## Fe2OG dioxygenase domain-containing protein (VIT_01s0011g05650) in Vitis vinifera

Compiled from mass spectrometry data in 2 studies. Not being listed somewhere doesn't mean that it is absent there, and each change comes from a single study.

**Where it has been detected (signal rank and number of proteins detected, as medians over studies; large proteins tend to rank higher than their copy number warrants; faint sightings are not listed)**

- berry skin (Vitis vinifera with Vitis labrusca)  rank 480 of 820 (1 study)
- leaf  rank 1700 of 2900 (1 study)
- leaf (Vitis vinifera with Grapevine red blotch virus)  rank 1800 of 3000 (1 study)